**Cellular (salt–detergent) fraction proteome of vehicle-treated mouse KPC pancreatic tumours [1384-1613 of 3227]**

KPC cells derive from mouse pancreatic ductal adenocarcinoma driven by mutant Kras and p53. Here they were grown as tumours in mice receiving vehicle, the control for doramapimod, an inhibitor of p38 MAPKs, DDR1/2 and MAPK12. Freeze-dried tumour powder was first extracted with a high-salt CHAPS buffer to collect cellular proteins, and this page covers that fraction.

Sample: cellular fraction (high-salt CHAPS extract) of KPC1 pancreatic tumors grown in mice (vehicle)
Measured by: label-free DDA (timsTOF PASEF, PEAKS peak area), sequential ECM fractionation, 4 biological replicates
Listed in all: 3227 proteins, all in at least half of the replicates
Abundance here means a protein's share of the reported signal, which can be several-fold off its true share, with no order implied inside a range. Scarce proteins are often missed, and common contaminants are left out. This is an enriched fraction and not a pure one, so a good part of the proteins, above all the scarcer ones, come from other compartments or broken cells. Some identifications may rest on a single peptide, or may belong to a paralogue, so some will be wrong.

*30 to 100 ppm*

| gene name | name | usual location |
| --- | --- | --- |
| Abcf2 | ATP-binding cassette sub-family F member 2 |  |
| Abhd12 | Lysophosphatidylserine lipase ABHD12 | endoplasmic reticulum and mitochondrion |
| Acad8 | Isobutyryl-CoA dehydrogenase, mitochondrial | mitochondrion |
| Acbd3 | Golgi resident protein GCP60 | Golgi and mitochondrion |
| Acox3 | Peroxisomal acyl-coenzyme A oxidase 3 | peroxisome |
| Acsf2 | Medium-chain acyl-CoA ligase ACSF2, mitochondrial | mitochondrion |
| Actg2 | Actin, gamma-enteric smooth muscle | cytoplasm and cytoskeleton |
| Actr1b | Beta-centractin | cytoplasm and cytoskeleton |
| Ada | Adenosine deaminase | cell membrane and cell junction |
| Alyref | THO complex subunit 4 | nucleus and cytoplasm |
| Amdhd2 | N-acetylglucosamine-6-phosphate deacetylase |  |
| Ampd2 | AMP deaminase 2 |  |
| Anxa13 | Annexin A13 | apical cell membrane and cell membrane |
| Ap3b1 | AP-3 complex subunit beta-1 | cytoplasmic vesicle and clathrin-coated vesicle membrane |
| Apoc3 | Apolipoprotein C-III | secreted |
| Arhgef2 | Rho guanine nucleotide exchange factor 2 | cytoplasm and cytoskeleton |
| Arl8a | ADP-ribosylation factor-like protein 8A | late endosome membrane and lysosome |
| Arl8b | ADP-ribosylation factor-like protein 8B | late endosome membrane and lysosome |
| As3mt | Arsenite methyltransferase | cytoplasm and cytosol |
| Atg7 | Ubiquitin-like modifier-activating enzyme ATG7 | cytoplasm and preautophagosomal structure |
| Atp5mj | ATP synthase F(0) complex subunit j, mitochondrial | mitochondrion |
| Atp5pf | ATP synthase peripheral stalk subunit F6, mitochondrial | mitochondrion |
| Atp6v0d1 | V-type proton ATPase subunit d 1 | membrane and lysosome |
| B2m | Beta-2-microglobulin | secreted |
| Banf1 | Barrier-to-autointegration factor | nucleus and chromosome |
| C1qbp | Complement component 1 Q subcomponent-binding protein, mitochondrial | mitochondrion and nucleus |
| C5 | Complement C5 | secreted and target cell membrane |
| Ca13 | Carbonic anhydrase 13 |  |
| Cacna2d1 | Voltage-dependent calcium channel subunit alpha-2/delta-1 | membrane and cell membrane |
| Capns1 | Calpain small subunit 1 | cytoplasm and cell membrane |
| Caprin1 | Caprin-1 | cytoplasm and cytoplasmic ribonucleoprotein granule |
| Carhsp1 | Calcium-regulated heat stable protein 1 | cytoplasm and p-body |
| Cast | Calpastatin |  |
| Cav1 | Caveolin-1 | Golgi and cell membrane |
| Cbr1 | Carbonyl reductase [NADPH] 1 | cytoplasm |
| Cbr3 | Carbonyl reductase [NADPH] 3 | cytoplasm |
| Ccdc47 | PAT complex subunit CCDC47 | endoplasmic reticulum and rough endoplasmic reticulum membrane |
| Cd2ap | CD2-associated protein | cytoplasm and cytoskeleton |
| Cmas | N-acylneuraminate cytidylyltransferase | nucleus |
| Cnot1 | CCR4-NOT transcription complex subunit 1 | cytoplasm and p-body |
| Col14a1 | Collagen alpha-1(XIV) chain | secreted and extracellular space |
| Col15a1 | Collagen alpha-1(XV) chain | secreted and extracellular space |
| Copg2 | Coatomer subunit gamma-2 | cytoplasm and cytosol |
| Cops5 | COP9 signalosome complex subunit 5 | cytoplasm and cytosol |
| Cox6a1 | Cytochrome c oxidase subunit 6A1, mitochondrial | mitochondrion |
| Crk | Adapter molecule crk | cytoplasm and cell membrane |
| Crot | Peroxisomal carnitine O-octanoyltransferase | peroxisome |
| Csde1 | Cold shock domain-containing protein E1 | cytoplasm and stress granule |
| Csk | Tyrosine-protein kinase CSK | cytoplasm and cell membrane |
| Csnk2a2 | Casein kinase II subunit alpha' | nucleus and cytoplasm |
| Ctbp2 | C-terminal-binding protein 2 | nucleus and synapse |
| Cul2 | Cullin-2 | nucleus |
| Cul3 | Cullin-3 | nucleus and Golgi |
| Cxadr | Coxsackievirus and adenovirus receptor homolog | cell membrane and basolateral cell membrane |
| Cyp20a1 | Cytochrome P450 20A1 | membrane |
| Cyp51a1 | Lanosterol 14-alpha demethylase | endoplasmic reticulum and microsome membrane |
| Dbt | Lipoamide acyltransferase component of branched-chain alpha-keto acid dehydrogenase complex, mitochondrial | mitochondrion |
| Dctn4 | Dynactin subunit 4 | cytoplasm and cytoskeleton |
| Ddah1 | N(G),N(G)-dimethylarginine dimethylaminohydrolase 1 |  |
| Dek | Protein DEK | nucleus |
| Dhfr | Dihydrofolate reductase | mitochondrion and cytoplasm |
| Dhrs4 | Dehydrogenase/reductase SDR family member 4 | peroxisome |
| Diaph1 | Protein diaphanous homolog 1 | cell membrane and cell projection |
| Dlst | Dihydrolipoyllysine-residue succinyltransferase component of 2-oxoglutarate dehydrogenase complex, mitochondrial | mitochondrion and nucleus |
| Dnajb4 | DnaJ homolog subfamily B member 4 | cytoplasm and cell membrane |
| Dpp7 | Dipeptidyl peptidase 2 | lysosome and cytoplasmic vesicle |
| Ech1 | Delta(3,5)-Delta(2,4)-dienoyl-CoA isomerase, mitochondrial | mitochondrion and peroxisome |
| Ecm1 | Extracellular matrix protein 1 | secreted and extracellular space |
| Elane | Neutrophil elastase |  |
| Eml2 | Echinoderm microtubule-associated protein-like 2 | cytoplasm and cytoskeleton |
| Entpd1 | Ectonucleoside triphosphate diphosphohydrolase 1 | membrane and caveola |
| Eps15 | Epidermal growth factor receptor substrate 15 | cytoplasm and cell membrane |
| Ero1a | ERO1-like protein alpha | endoplasmic reticulum and Golgi |
| Exoc4 | Exocyst complex component 4 | midbody and midbody ring |
| F11r | Junctional adhesion molecule A | cell junction and tight junction |
| Faf2 | FAS-associated factor 2 | cytoplasm and lipid droplet |
| Fis1 | Mitochondrial fission 1 protein | mitochondrion and peroxisome |
| Fth1 | Ferritin heavy chain | cytoplasm and cytoplasmic vesicle |
| Fxr1 | RNA-binding protein FXR1 | cytoplasm and cytoplasmic ribonucleoprotein granule |
| Gamt | Guanidinoacetate N-methyltransferase | cell projection and microvillus |
| Gimd1 | GTPase IMAP family member GIMD1 |  |
| Glo1 | Lactoylglutathione lyase |  |
| Glrx5 | Glutaredoxin-related protein 5, mitochondrial | mitochondrion |
| Glyr1 | Cytokine-like nuclear factor N-PAC | nucleus and chromosome |
| Gmppa | Mannose-1-phosphate guanylyltransferase regulatory subunit alpha | cytoplasm |
| Gnaq | Guanine nucleotide-binding protein G(q) subunit alpha | cell membrane and Golgi |
| Grhpr | Glyoxylate reductase/hydroxypyruvate reductase |  |
| Gyg1 | Glycogenin-1 | cytoplasm and nucleus |
| H2-Aa | H-2 class II histocompatibility antigen, A-U alpha chain | membrane |
| Hdac1 | Histone deacetylase 1 | nucleus |
| Hdhd2 | Haloacid dehalogenase-like hydrolase domain-containing protein 2 |  |
| Hip1r | Huntingtin-interacting protein 1-related protein | cytoplasm and perinuclear region |
| Hm13 | Signal peptide peptidase | endoplasmic reticulum and membrane |
| Hmga2 | High mobility group protein HMGI-C | nucleus |
| Hmgcl | Hydroxymethylglutaryl-CoA lyase, mitochondrial | mitochondrion and peroxisome |
| Hspa1b | Heat shock 70 kDa protein 1B | cytoplasm and cytoskeleton |
| Hspa2 | Heat shock-related 70 kDa protein 2 | cytoplasm and cytoskeleton |
| Huwe1 | E3 ubiquitin-protein ligase HUWE1 | cytoplasm and nucleus |
| Iah1 | Isoamyl acetate-hydrolyzing esterase 1 homolog |  |
| Icam1 | Intercellular adhesion molecule 1 | membrane |
| Ido1 | Indoleamine 2,3-dioxygenase 1 | cytoplasm and cytosol |
| Ifitm3 | Interferon-induced transmembrane protein 3 | cell membrane and late endosome membrane |
| IG-L | Ig lambda-1 chain C region |  |
| Ighv1-84 | Immunoglobulin heavy variable 1-84 |  |
| Ilvbl | 2-hydroxyacyl-CoA lyase 2 | endoplasmic reticulum |
| Isyna1 | Inositol-3-phosphate synthase 1 | cytoplasm |
| Itgav | Integrin alpha-V | cell membrane and cell junction |
| Kctd12 | BTB/POZ domain-containing protein KCTD12 | presynaptic cell membrane and postsynaptic cell membrane |
| Kpna3 | Importin subunit alpha-4 | cytoplasm and nucleus |
| Ktn1 | Kinectin | endoplasmic reticulum |
| Ldhb | L-lactate dehydrogenase B chain | cytoplasm and mitochondrion |
| Ldhd | Probable D-lactate dehydrogenase, mitochondrial | mitochondrion |
| Lims1 | LIM and senescent cell antigen-like-containing domain protein 1 | cell junction and focal adhesion |
| Lmf2 | Lipase maturation factor 2 | endoplasmic reticulum |
| Lnpep | Leucyl-cystinyl aminopeptidase | cell membrane and endomembrane system |
| Lrrfip1 | Leucine-rich repeat flightless-interacting protein 1 | nucleus and cytoplasm |
| Lsm2 | U6 snRNA-associated Sm-like protein LSm2 | nucleus |
| Lsp1 | Lymphocyte-specific protein 1 | cell membrane |
| Luc7l2 | Putative RNA-binding protein Luc7-like 2 | nucleus and nucleoplasm |
| Mccc1 | Methylcrotonoyl-CoA carboxylase subunit alpha, mitochondrial | mitochondrion |
| Mccc2 | Methylcrotonoyl-CoA carboxylase beta chain, mitochondrial | mitochondrion |
| Mgst1 | Microsomal glutathione S-transferase 1 | endoplasmic reticulum and mitochondrion |
| Mlec | Malectin | endoplasmic reticulum |
| Mpi | Mannose-6-phosphate isomerase | cytoplasm |
| Mpp1 | 55 kDa erythrocyte membrane protein | cell membrane and cell projection |
| Mrc2 | C-type mannose receptor 2 | membrane |
| Mri1 | Methylthioribose-1-phosphate isomerase | cytoplasm and nucleus |
| Myef2 | Myelin expression factor 2 | nucleus |
| Myo1e | Unconventional myosin-Ie | cytoplasm and cell junction |
| Ncbp1 | Nuclear cap-binding protein subunit 1 | nucleus and cytoplasm |
| Ndufa4 | Cytochrome c oxidase subunit NDUFA4 | mitochondrion |
| Nherf1 | Na(+)/H(+) exchange regulatory cofactor NHE-RF1 | cytoplasm and apical cell membrane |
| Niban1 | Protein Niban 1 | cytoplasm and membrane |
| Nipsnap2 | Protein NipSnap homolog 2 | mitochondrion and cytoplasm |
| Nit2 | Omega-amidase NIT2 | cytoplasm |
| Npc2 | NPC intracellular cholesterol transporter 2 | secreted and endoplasmic reticulum |
| Nploc4 | Nuclear protein localization protein 4 homolog | cytoplasm and cytosol |
| Nrdc | Nardilysin | mitochondrion and cell projection |
| Nt5c3a | Cytosolic 5'-nucleotidase 3A | cytoplasm |
| Nup93 | Nuclear pore complex protein Nup93 | nucleus and nuclear pore complex |
| Osbp | Oxysterol-binding protein 1 | cytoplasm and cytosol |
| Ostf1 | Osteoclast-stimulating factor 1 | cytoplasm |
| Pafah1b3 | Platelet-activating factor acetylhydrolase IB subunit alpha1 | cytoplasm |
| Pak1 | Serine/threonine-protein kinase PAK 1 | cytoplasm and cell junction |
| Paox | Peroxisomal N(1)-acetyl-spermine/spermidine oxidase | peroxisome and cytoplasm |
| Papss2 | Bifunctional 3'-phosphoadenosine 5'-phosphosulfate synthase 2 |  |
| Parp3 | Protein mono-ADP-ribosyltransferase PARP3 | nucleus and chromosome |
| Pcmt1 | Protein-L-isoaspartate(D-aspartate) O-methyltransferase | cytoplasm and cytosol |
| Pds5b | Sister chromatid cohesion protein PDS5 homolog B | nucleus |
| Pes1 | Pescadillo homolog | nucleus and nucleolus |
| Pfkm | ATP-dependent 6-phosphofructokinase, muscle type | cytoplasm and cell projection |
| Pgp | Glycerol-3-phosphate phosphatase |  |
| Pitpnb | Phosphatidylinositol transfer protein beta isoform | Golgi and endoplasmic reticulum |
| Pklr | Pyruvate kinase PKLR |  |
| Pmpca | Mitochondrial-processing peptidase subunit alpha | mitochondrion |
| Pofut1 | GDP-fucose protein O-fucosyltransferase 1 | endoplasmic reticulum |
| Polr2a | DNA-directed RNA polymerase II subunit RPB1 | nucleus and cytoplasm |
| Ppa2 | Inorganic pyrophosphatase 2, mitochondrial | mitochondrion |
| Prpf31 | U4/U6 small nuclear ribonucleoprotein Prp31 | nucleus and cajal body |
| Prpf40a | Pre-mRNA-processing factor 40 homolog A | nucleus |
| Prpf6 | Pre-mRNA-processing factor 6 | nucleus and nucleoplasm |
| Ptgfrn | Prostaglandin F2 receptor negative regulator | endoplasmic reticulum and Golgi |
| Ptgs1 | Prostaglandin G/H synthase 1 | microsome membrane and endoplasmic reticulum |
| Ptpa | Serine/threonine-protein phosphatase 2A activator | cytoplasm and nucleus |
| Pum3 | Pumilio homolog 3 | nucleus and nucleolus |
| Rab35 | Ras-related protein Rab-35 | cell membrane and membrane |
| Rab8b | Ras-related protein Rab-8B | cell membrane and cytoplasmic vesicle |
| Ranbp2 | E3 SUMO-protein ligase RanBP2 | nucleus and nuclear pore complex |
| Rap1a | Ras-related protein Rap-1A | cell membrane and cell junction |
| Rbbp9 | Serine hydrolase RBBP9 |  |
| Rer1 | Protein RER1 | Golgi |
| Rexo2 | Oligoribonuclease, mitochondrial | mitochondrion and cytoplasm |
| Rhoc | Rho-related GTP-binding protein RhoC | cell membrane and cleavage furrow |
| Rnps1 | RNA-binding protein with serine-rich domain 1 | nucleus and cytoplasm |
| Rpl34 | Large ribosomal subunit protein eL34 | cytoplasm and cytosol |
| Rprd1b | Regulation of nuclear pre-mRNA domain-containing protein 1B | nucleus |
| Rras | Ras-related protein R-Ras | cell membrane |
| Rrm1 | Ribonucleoside-diphosphate reductase large subunit | cytoplasm |
| Rsu1 | Ras suppressor protein 1 |  |
| Safb | Scaffold attachment factor B1 | nucleus |
| Scamp2 | Secretory carrier-associated membrane protein 2 | Golgi and recycling endosome membrane |
| Scarb2 | Lysosome membrane protein 2 | lysosome |
| Sdcbp | Syntenin-1 | cell junction and focal adhesion |
| Sdhc | Succinate dehydrogenase cytochrome b560 subunit, mitochondrial | mitochondrion |
| Sec61b | Protein transport protein Sec61 subunit beta | endoplasmic reticulum |
| Sephs1 | Selenide, water dikinase 1 | cell membrane and nucleus |
| Serpinb5 | Serpin B5 | secreted and extracellular space |
| Sf3a3 | Splicing factor 3A subunit 3 | nucleus |
| Sf3b5 | Splicing factor 3B subunit 5 | nucleus |
| Shmt1 | Serine hydroxymethyltransferase, cytosolic | cytoplasm |
| Slc44a2 | Choline transporter-like protein 2 | cell membrane and mitochondrion |
| Smarcc1 | SWI/SNF complex subunit SMARCC1 | nucleus and cytoplasm |
| Snap23 | Synaptosomal-associated protein 23 | cell membrane and synapse |
| Snx3 | Sorting nexin-3 | early endosome and cytoplasmic vesicle |
| Sod1 | Superoxide dismutase [Cu-Zn] | cytoplasm and nucleus |
| Sod2 | Superoxide dismutase [Mn], mitochondrial | mitochondrion |
| Src | Proto-oncogene tyrosine-protein kinase Src | cell membrane and mitochondrion |
| Srp19 | Signal recognition particle 19 kDa protein | cytoplasm and nucleus |
| Srrt | Serrate RNA effector molecule homolog | nucleus and nucleoplasm |
| Srsf5 | Serine/arginine-rich splicing factor 5 | nucleus |
| Srsf6 | Serine/arginine-rich splicing factor 6 | nucleus |
| Ssr3 | Translocon-associated protein subunit gamma | endoplasmic reticulum |
| Stt3a | Dolichyl-diphosphooligosaccharide--protein glycosyltransferase subunit STT3A | endoplasmic reticulum |
| Stx12 | Syntaxin-12 | endosome membrane and Golgi |
| Tap1 | Antigen peptide transporter 1 | endoplasmic reticulum |
| Tbcd | Tubulin-specific chaperone D | cell junction and tight junction |
| Tbl2 | Transducin beta-like protein 2 |  |
| Tecr | Very-long-chain enoyl-CoA reductase | endoplasmic reticulum |
| Thbs2 | Thrombospondin-2 |  |
| Timm50 | Mitochondrial import inner membrane translocase subunit TIM50 | mitochondrion |
| Tjp1 | Tight junction protein 1 | cell membrane and cell junction |
| Tmed2 | Transmembrane emp24 domain-containing protein 2 | cytoplasmic vesicle membrane and cytoplasmic vesicle |
| Tnks1bp1 | 182 kDa tankyrase-1-binding protein | nucleus and cytoplasm |
| Tnpo3 | Transportin-3 | nucleus and cytoplasm |
| Tomm40 | Mitochondrial import receptor subunit TOM40 homolog | mitochondrion |
| Tpd52 | Tumor protein D52 |  |
| Tpd52l2 | Tumor protein D54 |  |
| Tpmt | Thiopurine S-methyltransferase | cytoplasm |
| Trip12 | E3 ubiquitin-protein ligase TRIP12 | nucleus and nucleoplasm |
| Tst | Thiosulfate sulfurtransferase | mitochondrion |
| Ube2m | NEDD8-conjugating enzyme Ubc12 |  |
| Ugt1a6 | UDP-glucuronosyltransferase 1A6 | microsome and endoplasmic reticulum |
| Usp10 | Ubiquitin carboxyl-terminal hydrolase 10 | cytoplasm and nucleus |
| Usp39 | Ubiquitin carboxyl-terminal hydrolase 39 | nucleus |
| Usp7 | Ubiquitin carboxyl-terminal hydrolase 7 | nucleus and cytoplasm |
| Vps26b | Vacuolar protein sorting-associated protein 26B | cytoplasm and membrane |
| Wasf2 | Actin-binding protein WASF2 | cytoplasm and cytoskeleton |
| Xrcc5 | X-ray repair cross-complementing protein 5 | nucleus and nucleolus |
| Xrcc6 | X-ray repair cross-complementing protein 6 | nucleus and chromosome |
| Zmpste24 | CAAX prenyl protease 1 homolog | endoplasmic reticulum and nucleus |